adh6 (Alcohol dehydrogenase 1A) in Xenopus tropicalis

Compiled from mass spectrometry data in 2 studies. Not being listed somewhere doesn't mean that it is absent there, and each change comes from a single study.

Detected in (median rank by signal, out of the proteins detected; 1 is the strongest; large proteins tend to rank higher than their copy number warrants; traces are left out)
* toe tip: no. 96 of 2300 (1 study)
* toe tip with claw: no. 220 of 2100 (1 study)
* back skin: no. 520 of 2100 (1 study)

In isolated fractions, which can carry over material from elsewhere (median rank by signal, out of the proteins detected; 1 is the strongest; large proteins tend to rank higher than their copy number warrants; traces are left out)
* skin, stratum corneum: no. 350 of 1200 (1 study)

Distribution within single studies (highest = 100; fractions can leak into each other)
* toe tip 100, toe tip with claw 51, back skin 15

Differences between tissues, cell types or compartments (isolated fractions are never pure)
* clawless outer toe tips vs back skin [Xenopus tropicalis]: 6.4x higher (n=3)
* clawed inner toe tips vs back skin [Xenopus tropicalis]: 3.4x higher (n=3)